PEP4 – Phosphoenolpyruvate carboxylase 2, Zea mays

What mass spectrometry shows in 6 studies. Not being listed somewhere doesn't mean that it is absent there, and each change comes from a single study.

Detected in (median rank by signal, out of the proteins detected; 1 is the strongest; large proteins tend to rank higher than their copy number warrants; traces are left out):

  root | rank 180 of 1700 (4 studies, 63 to 480)
  leaf | rank 840 of 1500 (1 study)
  embryo | rank 860 of 1400 (1 study)

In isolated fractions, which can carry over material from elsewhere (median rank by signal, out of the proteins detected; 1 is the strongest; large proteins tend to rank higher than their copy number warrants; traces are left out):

  root apoplast, apoplastic fluid | rank 300 of 1200 (1 study)

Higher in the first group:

  mature embryo vs immature embryo, in mature zygotic embryos of maize Tuxpeño VS-535 vs immature zygotic embryos of maize Tuxpeño VS-535: 1.8× (n=3)
  PEG osmotic stress vs control in tolerant line, in leaves of popcorn maize seedlings of the osmotic-tolerant inbred line 1824-2: 1.7× (n=3)
  PEG osmotic stress vs control in sensitive line, in leaves of popcorn maize seedlings of the osmotic-sensitive inbred line 1877-3: 4.1× (n=3)

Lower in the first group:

  low nitrogen (10% N) vs high nitrogen (100% N), in roots of popcorn inbred line P2 (high nitrogen use efficiency) at V6 stage: 3.4× (n=3)